Title: Plasmodium falciparum Rhoptry protein ROP14 (PF3D7_0613300)

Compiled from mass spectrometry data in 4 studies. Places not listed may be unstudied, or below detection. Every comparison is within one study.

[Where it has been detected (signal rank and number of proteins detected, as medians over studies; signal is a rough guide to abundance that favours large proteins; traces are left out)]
  gametocytes; rank 1100 of 4300 (1 study)
  cultured cells; rank 1600 of 3800 (2 studies, 1500 to 1700)
  cultured cells (Plasmodium falciparum with Homo sapiens); rank 1600 of 2500 (1 study)
  asexual blood stage (Plasmodium falciparum with Homo sapiens); rank 3700 of 5900 (1 study)